vdh – Vanillin dehydrogenase, Pseudomonas putida

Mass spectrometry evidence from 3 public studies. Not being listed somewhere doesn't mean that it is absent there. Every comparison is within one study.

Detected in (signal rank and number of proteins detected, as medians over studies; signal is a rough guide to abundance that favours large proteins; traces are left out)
  cultured cells: #1000 of 1800 (3 studies, 5 to 1200)

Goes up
  p-coumarate added to D-alanine and L-malate vs D-alanine and L-malate alone, in engineered Pseudomonas putida KT2440 strain grown in M9 minimal medium: 320× (n=3)

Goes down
  L-malate added to D-alanine vs D-alanine alone, in engineered Pseudomonas putida KT2440 strain grown in M9 minimal medium: 4.1× (n=3)